Title: APZ42_016297, PDZ and LIM domain protein in Daphnia magna

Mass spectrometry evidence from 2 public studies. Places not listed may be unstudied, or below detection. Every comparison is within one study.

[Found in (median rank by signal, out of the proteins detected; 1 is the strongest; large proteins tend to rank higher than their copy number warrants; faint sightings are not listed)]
• whole organism | rank 440 of 2300 (1 study)
• whole body | rank 780 of 4400 (1 study)
• gut | rank 1900 of 5000 (1 study)